# ytaP (Putative hydrolase YtaP) in Bacillus subtilis

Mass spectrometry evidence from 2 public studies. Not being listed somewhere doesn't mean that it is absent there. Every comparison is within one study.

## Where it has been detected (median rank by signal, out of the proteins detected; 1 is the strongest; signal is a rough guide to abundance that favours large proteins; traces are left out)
* cultured cells; #1500 of 2200 (1 study)

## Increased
* 20 h vs 8 h of biofilm growth — pellicle biofilm of Bacillus subtilis NCIB 3610 — 3.6× (n=3)
* 32 h vs 8 h of biofilm growth — pellicle biofilm of Bacillus subtilis NCIB 3610 — 4.7× (n=3)